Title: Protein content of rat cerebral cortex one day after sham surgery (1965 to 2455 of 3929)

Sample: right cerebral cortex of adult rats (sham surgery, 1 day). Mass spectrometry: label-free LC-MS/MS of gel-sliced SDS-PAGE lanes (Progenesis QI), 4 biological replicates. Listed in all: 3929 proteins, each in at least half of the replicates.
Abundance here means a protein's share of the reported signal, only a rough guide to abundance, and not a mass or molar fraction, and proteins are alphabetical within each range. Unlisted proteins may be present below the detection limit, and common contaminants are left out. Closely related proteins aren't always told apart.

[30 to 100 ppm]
Gene	Protein id	Description
A0A0G2JU11	A0A0G2JU11	
A0A0G2JUB9	A0A0G2JUB9	
A0A0G2JUR6	A0A0G2JUR6	
A0A0G2JVI9	A0A0G2JVI9	
A0A0G2JWH5	A0A0G2JWH5	
A0A0G2JWR5	A0A0G2JWR5	
A0A0G2JZD1	A0A0G2JZD1	
A0A0G2K007	A0A0G2K007	
A0A0G2K444	A0A0G2K444	
A0A0G2K586	A0A0G2K586	
A0A0G2K5D5	A0A0G2K5D5	
A0A0G2K7W7	A0A0G2K7W7	
A0A0G2K8D6	A0A0G2K8D6	
A0A0G2K9N0	A0A0G2K9N0	
A0A0H2UHK1	A0A0H2UHK1	
AABR07026291.1	Q7TQ77	Ac1288
Aacs	Q9JMI1	Acetoacetyl-CoA synthetase
Abce1	D3ZD23	ATP binding cassette subfamily E member 1
Abhd12	Q6AYT7	Lysophosphatidylserine lipase ABHD12
Abhd14b	Q6DGG1	Putative protein-lysine deacylase ABHD14B
Acaa1a	P21775	3-ketoacyl-CoA thiolase A, peroxisomal
Acaca	A0A0G2K5G8	Acetyl-CoA carboxylase 1
Acad8	M0RDK9	Acyl-CoA dehydrogenase family, member 8
Acp6	Q4FZU0	Acid phosphatase 6, lysophosphatidic
Adgrl1	O88917	Adhesion G protein-coupled receptor L1
Adk	A0A0G2JSL8	Adenosine kinase
Adprs	B0K017	ADP-ribosylhydrolase ARH3
Adss2	D4AEP0	Adenylosuccinate synthetase isozyme 2
Agfg1	Q4KLH5	Arf-GAP domain and FG repeat-containing protein 1
Agk	D3Z9L0	Acylglycerol kinase, mitochondrial
Agpat1	Q6MG85	1-acyl-sn-glycerol-3-phosphate acyltransferase
Agrn	P25304	Agrin
Ahcyl2	D3ZWL6	Adenosylhomocysteinase-like 2
Akt1s1	D3ZH75	AKT1 substrate 1
Alad	P06214	Delta-aminolevulinic acid dehydratase
Aldh1b1	Q66HF8	Aldehyde dehydrogenase X, mitochondrial
Aldoart2	Q6AY07	Fructose-bisphosphate aldolase
Ampd2	Q02356	AMP deaminase 2
Ampd3	F1M7Q5	AMP deaminase
Ankfy1	D4A1J6	Rabankyrin-5
Ap1m1	Q32Q06	AP-1 complex subunit mu-1
Apeh	P13676	Acylamino-acid-releasing enzyme
Api5	B1WC49	Apoptosis inhibitor 5
Apip	D3ZUI1	Methylthioribulose-1-phosphate dehydratase
Apool	Q5U1W6	MICOS complex subunit
Arcn1	Q66H80	Coatomer subunit delta
Arfgap1	Q62848	ADP-ribosylation factor GTPase-activating protein 1
Arfgef3	D3ZF86	ARFGEF family member 3
Arfip2	Q6AY65	Arfaptin-2
Arhgap1	D4A6C5	Rho GTPase activating protein 1
Arhgap21	F1LXQ7	Rho GTPase-activating protein 21
Arhgap39	F1LR18	Rho GTPase-activating protein 39
Arhgap5	A0A0G2K7N9	Rho GTPase-activating protein 5
Arhgef12	A0A0G2K860	Rho guanine nucleotide exchange factor 12
Arhgef6	Q5XXR3	Rho guanine nucleotide exchange factor 6
Armt1	Q6AYT5	Damage-control phosphatase ARMT1
Arpc1b	O88656	Actin-related protein 2/3 complex subunit 1B
Asmtl	D4AA35	Acetylserotonin O-methyltransferase-like
Asns	P49088	Asparagine synthetase [glutamine-hydrolyzing]
Atat1	G3V628	Alpha-tubulin N-acetyltransferase 1
Atcay	Q1M168	Caytaxin
Atox1	Q9WUC4	Copper transport protein ATOX1
Atp9a	M0R6E0	Phospholipid-transporting ATPase
Atpaf1	D3ZY50	ATP synthase mitochondrial F1 complex assembly factor 1
B0BMZ1	B0BMZ1	
B0BN68	B0BN68	
B1H264	B1H264	
B1WBY5	B1WBY5	
B1WC56	B1WC56	
B2GUX5	B2GUX5	
B2GUZ6	B2GUZ6	
B2RZ68	B2RZ68	
Bag2	B0BN74	BAG family molecular chaperone regulator 2
Bcam	Q9ESS6	Basal cell adhesion molecule
Bckdhb	A0A0A0MXW1	2-oxoisovalerate dehydrogenase subunit beta, mitochondrial
Bclaf1	A0A0G2K1G0	Mitochondrial fission regulator 2
Birc6	A0A0G2JZ53	Dual E2 ubiquitin-conjugating enzyme/E3 ubiquitin-protein ligase BIRC6
Bles03	Q566Q8	UPF0696 protein C11orf68 homolog
Bphl	Q3B8N9	Biphenyl hydrolase-like (Serine hydrolase)
Brinp1	Q925T8	BMP/retinoic acid-inducible neural-specific protein 1
Brinp3	Q8K1M7	BMP/retinoic acid-inducible neural-specific protein 3
Brox	Q4V8K5	BRO1 domain-containing protein BROX
Btbd17	D4A8L9	BTB domain containing 17
Bub3	Q4FZS2	BUB3 mitotic checkpoint protein
BZW1_RAT	BZW1_RAT	
C1qa	P31720	Complement C1q subcomponent subunit A
C4b	Q6MG90	Complement C4B
Ca4	A0A0H2UHB3	Carbonic anhydrase
Cacna1e	Q07652	Voltage-dependent R-type calcium channel subunit alpha-1E
Cacnb3	P54287	Voltage-dependent L-type calcium channel subunit beta-3
Cad	D4A8A0	Multifunctional protein CAD
Camkk2	F1LPT4	calcium/calmodulin-dependent protein kinase
Camlg	Q6DGG9	Guided entry of tail-anchored proteins factor CAMLG
Capn5	A0A0G2JYD8	Calpain-5
Cat	P04762	Catalase
Cav2	A0A0A0MXU8	Caveolin
Cbs	P32232	Cystathionine beta-synthase
Cbx1	D4A3T3	Chromobox 1
Ccdc180	F1LXD9	Coiled-coil domain containing 180
Ccdc88a	D3ZYD7	Coiled coil domain containing 88A
Ccdc93	Q5BJT7	Coiled-coil domain-containing protein 93
Cdc37	A0A0G2K3C1	Hsp90 co-chaperone Cdc37
Cdc42ep4	B1WC33	CDC42 effector protein 4
Cdk14	D3ZSZ0	Cyclin-dependent kinase 14
Cdv3	A0A0G2K0B0	Carnitine deficiency-associated gene expressed in ventricle 3
Cenpf	E9PT83	Centromere protein F
Cfhr4	F1M983	Complement factor H-related 4
Chid1	A0A0G2JSR1	Chitinase domain-containing protein 1
Chm	P37727	Rab proteins geranylgeranyltransferase component A 1
Chtop	Q498T2	Chromatin target of PRMT1 protein
Ciapin1	Q5XID1	Anamorsin
Clip1	Q9JK25	CAP-Gly domain-containing linker protein 1
Clvs2	A6JUQ6	Clavesin-2
Cmas	Q5M963	N-acylneuraminate cytidylyltransferase
Cmbl	Q7TP52	Carboxymethylenebutenolidase homolog
Col18a1	F1LR02	Collagen type XVIII alpha 1 chain
Col4a1	F1MA59	Collagen type IV alpha 1 chain
Col6a2	F1LNH3	Collagen type VI alpha 2 chain
Commd10	Q68FS9	COMM domain containing 10
Copg1	Q4AEF8	Coatomer subunit gamma-1
Cops7b	D3ZU52	COP9 signalosome subunit 7B
Coq10a	A0A0G2JYY6	Coenzyme Q-binding protein COQ10 homolog B, mitochondrial
Coq7	Q63619	NADPH-dependent 3-demethoxyubiquinone 3-hydroxylase, mitochondrial
Coro2a	A0A0G2QC56	Coronin
Coro7	A0A0G2K9F9	Coronin
COXII	Q37652	Cytochrome c oxidase subunit 2
Cp	A0A0G2K9I6	Ceruloplasmin
Cpe	P15087	Carboxypeptidase E
Cpg2b	Q6PLD8	Candidate plasticity protein 2b
Cplx3	D4ABY0	Complexin 3
Cpne7	H1UBN0	Copine-7
Cpsf6	D3ZPL1	Cleavage and polyadenylation specificity factor subunit 6
Crat	A0A0H2UI21	Carnitine O-acetyltransferase
Crkl	Q5U2U2	Crk-like protein
Csnk2a2	B4F7A9	Casein kinase II subunit alpha
Ctsl	P07154	Procathepsin L
Ctsz	Q9R1T3	Cathepsin Z
Cygb	A0A1K0GY57	Cytoglobin
Cyp46a1	A0A0G2JWG7	Cytochrome P450, family 46, subfamily a, polypeptide 1
Cyth2	F1LSU6	Cytohesin-2
D3ZIE9	D3ZIE9	
D3ZLX2	D3ZLX2	
D3ZPE5	D3ZPE5	
D3ZR63	D3ZR63	
D3ZWE0	D3ZWE0	
D4A746	D4A746	
Dctn1	A0A0G2K428	Dynactin subunit 1
Ddx25	Q9QY16	ATP-dependent RNA helicase DDX25
Ddx3y	A0A0G2K9N3	RNA helicase
Ddx6	D3ZD73	Probable ATP-dependent RNA helicase DDX6
Dgkg	P49620	Diacylglycerol kinase gamma
Dgkz	A0A0G2K707	Diacylglycerol kinase
Dhrs7	D4A0T8	Dehydrogenase/reductase 7
Dhx15	D3ZD97	RNA helicase
Dip2b	A0A0G2JY22	Disco-interacting protein 2 homolog B
Dlgap2	F1LSL6	DLG associated protein 2
Dlgap4	P97839	Disks large-associated protein 4
Dmwd	F1M3D2	DM1 locus, WD repeat containing
Dnajb1	B0K030	DnaJ (Hsp40) homolog, subfamily B, member 1 (Predicted), isoform CRA_b
Dnajb11	Q6TUG0	DnaJ homolog subfamily B member 11
Dnph1	O35820	5-hydroxymethyl-dUMP N-hydrolase
Dock3	F1M4N6	Dedicator of cyto-kinesis 3
Dock4	M0R6K4	Dedicator of cytokinesis protein 4
Dock9	A0A0G2K2I6	Dedicator of cytokinesis 9
Dpm1	D4A8N1	Dolichol-phosphate mannosyltransferase subunit 1
Drg2	A0A0G2KAI8	Developmentally regulated GTP binding protein 2
Dtna	D4A772	Dystrobrevin
Dvl2	D3ZB71	Dishevelled segment polarity protein 2
Dynlt3	Q5XI90	Dynein light chain Tctex-type 3
Ecpas	F1M446	Ecm29 proteasome adaptor and scaffold
Edf1	B0BNJ5	Endothelial differentiation-related factor 1
Eftud2	F1LM66	116 kDa U5 small nuclear ribonucleoprotein component
Ehd1	Q641Z6	EH domain-containing protein 1
Ehd4	Q8R3Z7	EH-domain containing 4
Eif3f	D4AC36	Eukaryotic translation initiation factor 3 subunit F
Eif3i	B0BNA7	Eukaryotic translation initiation factor 3 subunit I
Eif3m	D3ZAZ0	Eukaryotic translation initiation factor 3 subunit M
Eif4a3	Q3B8Q2	Eukaryotic initiation factor 4A-III
Eif4g3	A0A0G2JY73	Eukaryotic translation initiation factor 4 gamma, 3
Eif5	Q07205	Eukaryotic translation initiation factor 5
Elavl3	Q76IJ9	ELAV-like protein
Elavl4	O09032	ELAV-like protein 4
Elp2	Q496Z0	Elongator complex protein 2
Emc8	Q5FVL2	ER membrane protein complex subunit 8
Emd	Q63190	Emerin
Enah	A0A0G2K6I4	Protein enabled homolog
Ephb3	D3ZH39	Ephrin type-B receptor 3
Ephx2	P80299	Bifunctional epoxide hydrolase 2
Erc1	A0A0G2JYT1	ELKS/RAB6-interacting/CAST family member 1
Ero1a	Q8R4A1	ERO1-like protein alpha
Etf1	Q5U2Q7	Eukaryotic peptide chain release factor subunit 1
Etfdh	Q6UPE1	Electron transfer flavoprotein-ubiquinone oxidoreductase, mitochondrial
Exoc2	F1LMB9	Exocyst complex component 2
Exoc5	P97878	Exocyst complex component 5
Exoc7	O54922	Exocyst complex component 7
Exoc8	O54924	Exocyst complex component 8
F1M1J6	F1M1J6	
F8a1	M0RDU0	40-kDa huntingtin-associated protein
Fah	P25093	Fumarylacetoacetase
Fam120a	D4AB03	Family with sequence similarity 120 member A
Fam129b	Q3MHT9	Fam129b protein
Fam169a	D3ZKX8	Family with sequence similarity 169, member A
Fkbp4	Q9QVC8	Peptidyl-prolyl cis-trans isomerase FKBP4
Flnb	A0A0G2JXT8	Filamin B
Flnc	A0A0H2UHR7	Filamin-C
Fn3k	D3ZZU8	protein-ribulosamine 3-kinase
Fry	C0IXW5	Furry-like protein
Fubp1	A0A140TAJ3	Far upstream element binding protein 1
G2	F1LXC7	RIKEN cDNA D430041D05 gene like
Gaa	M0R544	Lysosomal alpha-glucosidase
Gabbr1	Q9Z0U4	Gamma-aminobutyric acid type B receptor subunit 1
Galk1	Q5RKH2	Galactokinase
Gapdh	E9PTV9	Glyceraldehyde-3-phosphate dehydrogenase
Gapvd1	D4A022	GTPase activating protein and VPS9 domains 1
Gatd1	D3ZVI9	Glutamine amidotransferase-like class 1 domain-containing protein 1
Gclc	P19468	Glutamate--cysteine ligase catalytic subunit
Gcn1	F1LRI5	Stalled ribosome sensor GCN1
Get4	F1LXF5	Sad1 and UNC84 domain containing 1
Gfus	B0BNN0	GDP-L-fucose synthase
Gk	Q63060	Glycerol kinase
Glg1	Q62638	Golgi apparatus protein 1
Gm2a	Q6IN37	GM2 ganglioside activator
Gmpr	F1LRV6	GMP reductase
Gna11	Q9JID2	Guanine nucleotide-binding protein subunit alpha-11
Gna13	Q6Q7Y5	Guanine nucleotide-binding protein subunit alpha-13
Gnai3	P08753	Guanine nucleotide-binding protein G(i) subunit alpha-3
Gnpda2	B5DEZ6	Glucosamine-6-phosphate deaminase 2
Grik2	F1M855	Glutamate receptor
Gucy1a2	Q9WVI4	Guanylate cyclase soluble subunit alpha-2
Hccs	D3ZL85	Holocytochrome c-type synthase
Hexb	Q6AXR4	Beta-hexosaminidase subunit beta
Hgs	A0A140TAH1	Hepatocyte growth factor-regulated tyrosine kinase substrate
Hmga1	Q8K585	High mobility group protein HMG-I/HMG-Y
Hmgb3	B0BN99	High mobility group protein B3
Hmgcs1	P17425	Hydroxymethylglutaryl-CoA synthase, cytoplasmic
Hsdl2	Q4V8F9	Hydroxysteroid dehydrogenase-like protein 2
ifitm3	P26376	Interferon-induced transmembrane protein 3
Ift22	Q5FVJ7	Intraflagellar transport protein 22 homolog
Ildr2	M0R3U3	Immunoglobulin-like domain containing receptor 2
Ilf3	A0A0G2K2T6	Interleukin enhancer binding factor 3
Ipo4	D4A2D7	Importin 4
Iqsec3	F1LPA3	IQ motif and Sec7 domain ArfGEF 3
Iscu	B2RZ79	Iron-sulfur cluster assembly enzyme ISCU
Isyna1	Q6AYK3	Inositol-3-phosphate synthase 1
Itgav	A0A0G2JVZ6	Integrin alpha-V
Itgb1	P49134	Integrin beta-1
Kalrn	P97924	Kalirin
Kcnd2	Q63881	A-type voltage-gated potassium channel KCND2
Kcnma1	A0A0G2K104	Calcium-activated potassium channel subunit alpha-1
Kif3a	F1LQZ3	Kinesin-like protein
Kifap3	A0A0G2K0P1	Kinesin-associated protein 3
Ktn1	D4A4Z9	Kinectin 1
Kyat3	Q58FK9	Kynurenine--oxoglutarate transaminase 3
Lama1	E3W9F8	Laminin subunit alpha-2
Lama4	F1LTF8	Laminin subunit alpha-4
Lamp1	P14562	Lysosome-associated membrane glycoprotein 1
Letmd1	B0K026	LETM1 domain containing 1
Lgals3	A0A0G2JXB1	Galectin
Lmtk3	F1LSB5	non-specific serine/threonine protein kinase
Lnpep	A0A0G2JUW8	Leucyl-cystinyl aminopeptidase
LOC108352348	E9PTN6	Glyceraldehyde-3-phosphate dehydrogenase
LOC134486654	D3Z9G3	60S ribosomal protein L21
Lrp2	A0A0G2K9W7	Low-density lipoprotein receptor-related protein 2
Lrrc47	F1LT49	Leucine rich repeat containing 47
Lrrc73	Q587K4	Leucine-rich repeat-containing protein 73
Lsm12	D4A8G0	LSM12 homolog
Lynx1	D4A6F2	Ly-6/neurotoxin-like protein 1
M0R6L8	M0R6L8	
Macf1	A0A0G2JWA8	Actin cross-linking family 7
Mapre2	M0R8A4	Microtubule-associated protein RP/EB family member 2
Marchf5	B0BNF6	E3 ubiquitin-protein ligase MARCHF5
Mccc1	Q5I0C3	Methylcrotonoyl-CoA carboxylase subunit alpha, mitochondrial
Mcee	D4A197	Methylmalonyl CoA epimerase
Me2	A0A0G2K502	Malic enzyme
Micu1	A0A0G2K0T5	Calcium uptake protein 1, mitochondrial
Mmut	D3ZKG1	Methylmalonyl-CoA mutase, mitochondrial
Mogs	A0A0G2K8S6	Mannosyl-oligosaccharide glucosidase
Mon2	D3ZCG3	Protein MON2 homolog
Mpi	Q68FX1	Mannose-6-phosphate isomerase
Mprip	A0A0G2JUR5	Myosin phosphatase Rho interacting protein
Mri1	Q5HZE4	Methylthioribose-1-phosphate isomerase
Mrpl11	Q5XIE3	Large ribosomal subunit protein uL11m
Mrpl13	Q5XFW4	Mitochondrial ribosomal protein L13
Mrpl41	Q5BJX1	Large ribosomal subunit protein mL41
Mrps2	D3ZY44	Mitochondrial ribosomal protein S2
Mrps22	Q0D2L2	Mitochondrial ribosomal protein S22
Mrps23	D3ZIN7	Small ribosomal subunit protein mS23
Mrps25	Q4QR80	Small ribosomal subunit protein mS25
Mrrf	Q5RKI9	Ribosome-recycling factor, mitochondrial
Msra	M0RCC8	Mitochondrial peptide methionine sulfoxide reductase
Mt3	P37361	Metallothionein-3
Mtdh	Q9Z1W6	Protein LYRIC
Mug5	A0A0G2K926	Murinoglobulin 1 like 1
Myh14	F1LNF0	Myosin heavy chain 14
Nagk	P81799	N-acetyl-D-glucosamine kinase
Nceh1	B2GV54	Neutral cholesterol ester hydrolase 1
Nckipsd	D3ZWX4	NCK interacting protein with SH3 domain
ND2	A0A0A1G491	NADH-ubiquinone oxidoreductase chain 2
Ndrg4	D3ZUT8	Protein NDRG4
Ndufaf3	O08776	NADH dehydrogenase [ubiquinone] 1 alpha subcomplex assembly factor 3
Ndufaf4	Q9NQR8	NADH dehydrogenase [ubiquinone] 1 alpha subcomplex assembly factor 4
Nedd4l	A0A0G2JUY1	HECT-type E3 ubiquitin transferase
Nmral1	A0A0G2K5K3	NmrA-like family domain-containing protein 1
Nomo1	D3ZSA9	Nodal modulator 1
Nos1	P29476	Nitric oxide synthase 1
Nploc4	A0A0G2JU66	Nuclear protein localization protein 4 homolog
Nptx1	P47971	Neuronal pentraxin-1
Nt5dc3	D3ZAI6	5'-nucleotidase domain containing 3
O35356	O35356	Guanine nucleotide-binding protein subunit gamma
Oat	P04182	Ornithine aminotransferase, mitochondrial
Ocrl	D3ZGS3	Inositol polyphosphate 5-phosphatase OCRL
Opcml	A0A0G2K657	Opioid binding protein/cell adhesion molecule-like
Osgep	Q9WVS2	tRNA N6-adenosine threonylcarbamoyltransferase
Paics	P51583	Bifunctional phosphoribosylaminoimidazole carboxylase/phosphoribosylaminoimidazole succinocarboxamide synthetase
Pak2	Q64303	Serine/threonine-protein kinase PAK 2
Pals2	A0A0G2K4N7	Protein associated with LIN7 2, MAGUK p55 family member
Pank4	Q923S8	4'-phosphopantetheine phosphatase
Parp10	D3ZZ94	Poly [ADP-ribose] polymerase
Pcna	P04961	Proliferating cell nuclear antigen
Pde10a	Q9QYJ6	cAMP and cAMP-inhibited cGMP 3',5'-cyclic phosphodiesterase 10A
Pecr	A0A0G2JUF1	Peroxisomal trans-2-enoyl-CoA reductase
Pex5l	F1LMT5	PEX5-related protein
Pfdn4	M0R5N4	Prefoldin subunit 4
Phf5a	B4F759	PHD finger protein 5A
Pik3c3	O88763	Phosphatidylinositol 3-kinase catalytic subunit type 3
Pir	Q5M827	Pirin
Pkp4	F1M2K6	Plakophilin 4
Plcd1	P10688	1-phosphatidylinositol 4,5-bisphosphate phosphodiesterase delta-1
Plcg1	P10686	1-phosphatidylinositol 4,5-bisphosphate phosphodiesterase gamma-1
Plcl2	F1M324	Phosphoinositide phospholipase C
Pld3	Q5FVH2	5'-3' exonuclease PLD3
Plscr3	Q6QBQ4	Phospholipid scramblase 3
Pltp	E9PSP1	Phospholipid transfer protein
Plxna3	D3ZPX4	Plexin-A3
Polr2a	D4A5A6	DNA-directed RNA polymerase subunit
Pon2	Q6AXM8	Serum paraoxonase/arylesterase 2
Ppih	D3ZUZ9	Peptidyl-prolyl cis-trans isomerase
Ppp1r12b	D3ZIC4	Protein phosphatase 1 regulatory subunit
Ppp1r21	F1LYZ8	Protein phosphatase 1 regulatory subunit 21
Ppp6r2	A0A0G2JV49	Protein phosphatase 6, regulatory subunit 2
Ppp6r3	F1MAH5	Protein phosphatase 6, regulatory subunit 3
Prkcd	A0A140UHX0	Protein kinase C delta type
Prkra	Q4V8C7	Interferon-inducible double-stranded RNA-dependent protein kinase activator A
Prpf6	A1A5S1	Pre-mRNA-processing factor 6
Prpf8	G3V6H2	Pre-mRNA-processing-splicing factor 8
Prpsap1	Q63468	Phosphoribosyl pyrophosphate synthase-associated protein 1
Prpsap2	O08618	Phosphoribosyl pyrophosphate synthase-associated protein 2
Prrc2a	A0A0U1RRZ5	Proline-rich coiled-coil 2A
Psmb10	Q4KM35	Proteasome subunit beta type-10
Psmd7	D4AEH3	Proteasome 26S subunit, non-ATPase 7
Pspc1	Q4KLH4	Paraspeckle component 1
Ptbp2	Q66H20	Polypyrimidine tract-binding protein 2
Ptpra	Q03348	Receptor-type tyrosine-protein phosphatase alpha
Puf60	A0A0H2UHZ6	Poly(U)-binding-splicing factor PUF60
Q331S7	Q331S7	
Q505I4	Q505I4	UPF0235 protein C15orf40 homolog
Q5XI86	Q5XI86	
Q6P9U0	Q6P9U0	
Q6YDN8	Q6YDN8	
Q7TP07	Q7TP07	Da1-12
Rab11fip5	A0A0G2K1W1	Rab11 family-interacting protein 5
Rab13	P35286	Ras-related protein Rab-13
Rab3d	Q63942	GTP-binding protein Rab-3D
Rab9b	D3ZP15	small monomeric GTPase
Rabgap1	D3ZX42	RAB GTPase activating protein 1
Rabggta	Q08602	Geranylgeranyl transferase type-2 subunit alpha
Raly	Q5PQR0	RCG37353, isoform CRA_b
Ranbp2	M0R3M4	E3 SUMO-protein ligase RanBP2
Ranbp3	M0R5Q3	RAN binding protein 3
Rangap1	F1MAA5	RAN GTPase activating protein 1
Rapgef2	F1M386	Rap guanine nucleotide exchange factor 2
Rapgef4	Q9Z1C7	Rap guanine nucleotide exchange factor 4
Rasgrf2	Q99JE4	Ras-specific guanine nucleotide-releasing factor 2
Rbm3	G3V6P6	RNA-binding protein 3
Rbp1	P02696	Retinol-binding protein 1
Rcn2	Q62703	Reticulocalbin-2
Rdh11	Q6AXX5	NADP-retinol dehydrogenase
Rdh14	D3ZUY0	Retinol dehydrogenase 14
Retreg2	A0A0G2K1U5	Reticulophagy regulator family member 2
Rexo2	A0A0G2K038	Oligoribonuclease, mitochondrial
Rgs14	O08773	Regulator of G-protein signaling 14
Rgs8	A0A0G2K6Y1	Regulator of G-protein signaling 8
Rimbp2	Q9JIR1	RIMS-binding protein 2
Rmdn1	A0A0G2K167	Regulator of microtubule dynamics protein 1
Rnf213	F1M0R1	Ring finger protein 213
Rnh1	P29315	Ribonuclease inhibitor
Rps6ka3	D3Z8E0	Ribosomal protein S6 kinase
Rras	D3Z8L7	Ras-related protein R-Ras
Rsu1	D4A8F2	Ras suppressor protein 1
Rwdd4	A0A0G2K617	RWD domain containing 4
S100a1	P35467	Protein S100-A1
S100a8	P50115	Protein S100-A8
Samm50	Q6AXV4	Sorting and assembly machinery component 50 homolog
Sap18	G3V7F6	Histone deacetylase complex subunit SAP18
Sardh	Q64380	Sarcosine dehydrogenase, mitochondrial
Scamp2	Q5U2U4	Secretory carrier-associated membrane protein
Scarb2	P27615	Lysosome membrane protein 2
Scg5	G3V714	Neuroendocrine protein 7B2
Scn1b	A0A0G2JXY6	Sodium channel regulatory subunit beta-1
Sco1	B0BNM7	Sco1 protein
Sdcbp	Q9JI92	Syntenin-1
Sdf2	D4A4H5	Stromal cell derived factor 2
Sdhd	Q6PCT8	Succinate dehydrogenase [ubiquinone] cytochrome b small subunit, mitochondrial
Sdsl	A0A6N3IN21	Serine dehydratase-like
Sec11a	Q6P9X2	Signal peptidase complex catalytic subunit SEC11
Sf1	F1LSC3	Splicing factor 1
Sf3a1	D3ZQM0	Splicing factor 3A subunit 1
Sf3b6	M0R835	Splicing factor 3B, subunit 6
Sfpq	Q4KM71	Splicing factor proline/glutamine rich (Polypyrimidine tract binding protein associated)
Sgsm1	D3ZAS2	Small G protein signaling modulator 1
Sh2b1	M0R617	SH2B adaptor protein 1
Sh3gl3	O35180	Endophilin-A3
Shank3	A0A0G2K042	SH3 and multiple ankyrin repeat domains protein 3
Sirt3	C6ZII9	NAD-dependent protein deacetylase
Slc12a6	G3V6N7	Solute carrier family 12, member 6
Slc22a17	Q9P290	Solute carrier family 22 member 17
Slc24a2	O54701	Sodium/potassium/calcium exchanger 2
Slc25a42	B1H271	Mitochondrial coenzyme A transporter SLC25A42
Slc25a51	Q52KK3	Mitochondrial nicotinamide adenine dinucleotide transporter SLC25A51
Slmap	A0A0G2JWA5	Sarcolemmal membrane-associated protein
Smarcc2	D4A510	SWI/SNF related, matrix associated, actin dependent regulator of chromatin, subfamily c, member 2
Smc1a	F1LSS1	Structural maintenance of chromosomes protein
Smim26	D4ABV0	Small integral membrane protein 26
Snrnp200	M3ZCQ2	U5 small nuclear ribonucleoprotein 200 kDa helicase
Snrpb2	B5DEQ4	Small nuclear ribonucleoprotein polypeptide B2
Sntb1	D3ZWC6	Beta-1-syntrophin
Snx5	B1H267	Sorting nexin-5
Spcs3	D3ZF12	Signal peptidase complex subunit 3
Spryd4	Q4FZT8	SPRY domain-containing protein 4
Spta1	D4A678	Spectrin alpha chain, erythrocytic 1
Sptbn4	A0A0G2K677	Spectrin, beta, non-erythrocytic 4
Srp14	B2RYW7	Signal recognition particle 14 kDa protein
Srp19	B2RZ66	Signal recognition particle 19 kDa protein
Srrm2	A0A0G2K2M9	Serine/arginine repetitive matrix 2
Srsf5	Q09167	Serine/arginine-rich splicing factor 5
Stim1	A0A0G2K5C8	Stromal interaction molecule 1
Strn4	A0A0G2JX43	Striatin 4
Stx8	Q9Z2Q7	Syntaxin-8
Suclg2	B1H270	Succinate--CoA ligase [GDP-forming] subunit beta, mitochondrial
Sugt1	B0BN85	Protein SGT1 homolog
Surf1	Q9QXU2	Surfeit locus protein 1
Svs2	P22006	Seminal vesicle secretory protein 2
Sybu	F1LUC0	Syntabulin
Syncrip	M0R735	Heterogeneous nuclear ribonucleoprotein Q
Synj2bp	Q9WVJ4	Synaptojanin-2-binding protein
Syt12	P97610	Synaptotagmin-12
Syt17	A0A0G2K9H6	Synaptotagmin-17
Syt7	Q62747	Synaptotagmin-7
Tbc1d10b	D3ZSY8	TBC1 domain family, member 10b
Tgm2	Q9WVJ6	Protein-glutamine gamma-glutamyltransferase 2
Them6	Q5XIE1	Protein THEM6
Tjp2	Q3ZB99	Tight junction protein 2
Tmem41b	Q5FVN2	Transmembrane protein 41B
Tnks1bp1	D3ZF26	Tankyrase 1 binding protein 1
Tnpo1	F1LQP9	Transportin-1
Top2b	Q14TE9	DNA topoisomerase 2
Tpr	F1MA98	Nucleoprotein TPR
Tra2b	P62997	Transformer-2 protein homolog beta
Trappc8	F1M9W9	Trafficking protein particle complex subunit 8
Trio	A0A1P0PBZ6	non-specific serine/threonine protein kinase
Trpv2	Q9WUD2	Transient receptor potential cation channel subfamily V member 2
Tsg101	Q6IRE4	Tumor susceptibility gene 101 protein
Tsnax	Q9JHB5	Translin-associated protein X
Tstd3	G3V8W9	Thiosulfate sulfurtransferase like domain containing 3
Ttbk1	A0A0G2JTK1	non-specific serine/threonine protein kinase
Ttyh3	A0A0G2K0W3	Protein tweety homolog
Tusc2	D3Z8Q5	Tumor suppressor 2, mitochondrial calcium regulator
Uap1l1	B5DEH4	UDP-N-acetylhexosamine pyrophosphorylase-like protein 1
Uba2	B1WC32	SUMO-activating enzyme subunit 2
Uba5	Q5M7A4	Ubiquitin-like modifier-activating enzyme 5
Ubap2l	Q4V8A7	Atp8b2 protein
Ubl4a	B2GV38	Ubiquitin-like protein 4A
Upf1	A0A0U1RS25	Regulator of nonsense transcripts 1
Usp7	F1LM09	Ubiquitin carboxyl-terminal hydrolase 7
Vcpip1	Q8CF97	Deubiquitinating protein VCPIP1
Vkorc1l1	Q6TEK3	Vitamin K epoxide reductase complex subunit 1-like protein 1
Vps11	D3ZTB4	Vacuolar protein sorting-associated protein 11 homolog
Vps13a	D4A899	Vacuolar protein sorting 13 homolog A
Vps45	O08700	Vacuolar protein sorting-associated protein 45
Vps50	F1LSG8	Syndetin
Vps52	B2GUV2	Vacuolar protein sorting-associated protein 52 homolog
Vwa8	A0A0G2K3W1	von Willebrand factor A domain-containing protein 8
Washc2	Q80X08	WASH complex subunit 2
Wdfy3	A0A0G2K9M4	WD repeat and FYVE domain-containing protein 3
Wdr44	A0A0G2K7S6	WD repeat-containing protein 44
Wdr48	A0A0G2KAW5	WD repeat-containing protein 48
Wdr54	D3ZX63	WD repeat domain 54
Wdr77	Q7TPI7	Methylosome protein WDR77
Wnk2	D3ZMJ7	non-specific serine/threonine protein kinase
Xpo7	A0A0G2JWA3	Exportin 7
Yjefn3	F1M695	YjeF N-terminal domain containing 3